**HOXB6, Homeobox protein Hox-B6, Homo sapiens**

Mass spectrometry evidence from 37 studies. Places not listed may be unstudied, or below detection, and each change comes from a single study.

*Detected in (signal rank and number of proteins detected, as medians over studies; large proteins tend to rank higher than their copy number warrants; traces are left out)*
Flp-In T-REx 293 cells: #2400 of 8300 (1 study)
IGROV1 cells: #2300 of 5200 (1 study)
embryoid bodies: #2400 of 4700 (1 study)
SW480 cells: #3400 of 8800 (2 studies, 2600 to 4100)
SK-OV-3 cells: #2200 of 3900 (1 study)
TT cells: #3300 of 8100 (1 study)
HEK293T cells: #3800 of 7200 (5 studies, 3100 to 5900)
SNU-C5 cells: #4300 of 8000 (1 study)
SNU-C5 cells (Homo sapiens with Escherichia coli): #4600 of 9100 (1 study)
IMR-90 cells: #4800 of 8500 (1 study)
TIG-3 cells: #4400 of 6700 (1 study)
SU.86.86 cells: #4800 of 7900 (1 study)
HEK293 cells: #5100 of 7900 (2 studies, 4800 to 5400)
BT-549 cells: #5000 of 7500 (1 study)
PANC-1 cells: #5700 of 8400 (1 study)
NCI-H660 cells: #6500 of 9500 (1 study)

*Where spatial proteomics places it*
nucleus: NCI-H727 cells, HEK293 cells
nucleosol: HCC827 cells

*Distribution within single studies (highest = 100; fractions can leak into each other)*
TT cells 100, SU.86.86 cells 23, KYSE-270 cells 7

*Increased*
chronic heat stress 39 °C for 1 day vs 37 °C, wild type — human HEK293T cells — 3-fold (n=3)
chronic heat stress 39 °C for 4 days vs 37 °C, wild type — human HEK293T cells — 2.6-fold (n=3)
chronic heat stress 39 °C for 4 days vs 37 °C, Hsp90β knockout — human HEK293T cells — 2.4-fold (n=3)
NCGC-6782 (1 µM, 24 h) vs DMSO — human HT-1080 cells — 2.8-fold (n=4)
25 µM mitragynine (24 h) vs DMSO vehicle — human HT-29 colorectal adenocarcinoma cells — 1.7-fold (n=5)
50 µM mitragynine (24 h) vs DMSO vehicle — human HT-29 colorectal adenocarcinoma cells — 2.4-fold (n=5)
8 uM Bortezomib (4 h) vs untreated, proliferative cells — human IMR90 lung fibroblasts — 1.6-fold (n=4)
8 uM Bortezomib (4 h) vs untreated, senescent cells — human IMR90 lung fibroblasts — 2.1-fold (n=4)
Ngn2-induced neurons (18 days) vs hiPSCs — human hiPSC-derived Ngn2-induced neurons vs human hiPSCs — 4.5-fold (n=2)
large cell neuroendocrine carcinoma vs adenocarcinoma — early-stage non-small cell lung cancer tumours — 3.2-fold (n=10)

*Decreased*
5 µM FRB44 vs untreated — patient-derived GNS166 glioma stem cells cultured as adherent neural stem cell cultures — 2.3-fold (n=4)
5 µM FRB56 vs untreated — patient-derived GNS166 glioma stem cells cultured as adherent neural stem cell cultures — 2.5-fold (n=4)
MFN2-FLAG re-expression vs MFN2 knockout — human HEK293 cells — 3.2-fold (n=5)
10-fold excess cysteine vs complete medium (24 h) — human HEK293T cells — 1.6-fold (n=4)
MLN4924 vs DMSO in cysteine-free medium — human HEK293T cells — 1.6-fold (n=4)
DMAG-17 (3 days) vs untreated — proliferative early-passage human IMR90 lung fibroblasts — 4.8-fold (n=3)
pro-fibrotic conditions (no bFGF, higher seeding density) vs control (bFGF) — decellularized extracellular matrix deposited by iPSC-derived cardiac fibroblasts — quantified only in Control (n=3)
PRLX-93936 (500 nM, 10 h) vs DMSO — human PANC-1 pancreatic cancer cells — 1.7-fold (n=3)
RMC-7977 (24 h) vs DMSO — human PANC-1 pancreatic cancer cells — 1.7-fold (n=3)
RMC-7977 (168 h) vs DMSO — human PANC-1 pancreatic cancer cells — 5-fold (n=3)
500 nM brequinar (24 h) vs DMSO — human PaTu-8902 pancreatic cancer cells — 1.3-fold (n=3)
500 nM brequinar (7 days) vs DMSO — human PaTu-8902 pancreatic cancer cells — 1.5-fold (n=3)
5 uM brequinar (7 days) vs DMSO — human PaTu-8902 pancreatic cancer cells — 1.3-fold (n=3)

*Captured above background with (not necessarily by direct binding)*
eGFP-FAN1 pull-down vs parental cells without GFP-FAN1 — GFP-Trap pull-downs from nuclear-enriched extracts of human HEK293 Flp-In T-REx cells — quantified only in eGFP-FAN1 bait (n=4)
GlcNAz labeling vs no GlcNAz — GlcNAz click-chemistry pull-downs from human HEK293T cells — 6.7-fold (n=3)
FLAG-SCRIB pull-down vs control pull-down — anti-FLAG pull-downs from human HEK293T cells — quantified only in SCRIB bait (n=9)

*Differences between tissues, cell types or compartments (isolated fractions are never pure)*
KURAMOCHI vs NIHOVCAR3 cells — Homo sapiens — 4-fold lower (n=6)

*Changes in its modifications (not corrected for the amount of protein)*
S214 phosphorylation (P17509): vvDD-IL2 vaccinia virus infection vs mock — human PANC-1 pancreatic carcinoma cells — 1.4-fold lower (n=4)